**MEAK7 – MTOR-associated protein MEAK7, Gallus gallus [Q5ZJX5]**

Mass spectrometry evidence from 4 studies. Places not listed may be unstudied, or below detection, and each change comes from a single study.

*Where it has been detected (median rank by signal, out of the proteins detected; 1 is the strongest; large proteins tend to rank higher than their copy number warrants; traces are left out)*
bursa of Fabricius (Gallus gallus with Reticuloendotheliosis virus)	#3500 of 5600 (1 study)
brain	#3800 of 6300 (1 study)
liver	#3700 of 5300 (1 study)
DT40 cells	#4000 of 6100 (1 study)